## BSK1 (Serine/threonine-protein kinase BSK1) in Arabidopsis thaliana [Q944A7]

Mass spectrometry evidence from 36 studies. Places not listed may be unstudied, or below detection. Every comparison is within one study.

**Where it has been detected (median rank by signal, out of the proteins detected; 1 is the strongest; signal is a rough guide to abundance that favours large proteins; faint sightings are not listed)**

* cultured cells | rank 1500 of 5100 (2 studies, 840 to 2100)
* leaf epidermis (Arabidopsis thaliana with Fusarium graminearum) | rank 1600 of 3600 (1 study)
* leaf | rank 1500 of 2900 (6 studies, 1000 to 2000)
* whole plant | rank 1900 of 4600 (5 studies, 1300 to 3800)
* cell suspension culture | rank 2000 of 4800 (1 study)
* leaf epidermis | rank 1900 of 3700 (1 study)
* seed | rank 2900 of 7800 (1 study)
* seedling | rank 2200 of 4500 (8 studies, middle half 1900 to 2700)
* root | rank 2500 of 4800 (5 studies, 960 to 4800)
* rosette | rank 2700 of 4600 (2 studies, 2500 to 2900)
* shoot | rank 2700 of 4400 (5 studies, 1700 to 3900)

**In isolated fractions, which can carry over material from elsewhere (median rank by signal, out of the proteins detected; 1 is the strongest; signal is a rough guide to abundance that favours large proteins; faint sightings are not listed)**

* cultured cells, clathrin-coated vesicles | rank 410 of 3400 (1 study)
* root, plasma membrane | rank 530 of 4800 (1 study)
* leaf, membranes | rank 650 of 2600 (1 study)

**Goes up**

* pNHP1 line vs wild type [leaves of 28-day-old Arabidopsis thaliana plants]: 1.7x (n=3)
* pNHP2 line vs wild type [leaves of 28-day-old Arabidopsis thaliana plants]: 1.9x (n=3)
* nitrogen starvation vs control with nitrogen, in atg5 knockout [Arabidopsis thaliana plants]: 1.6x (n=4)

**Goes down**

* simultaneous copper and iron deficiency vs control [rosette leaves of hydroponically grown Arabidopsis thaliana Col-0 plants]: 1.9x (n=4)

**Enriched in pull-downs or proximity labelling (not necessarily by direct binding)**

* CASP1-TurboID vs cytosolic TurboID [streptavidin pull-downs from roots of Arabidopsis thaliana seedlings fed biotin]: 10x (n=3)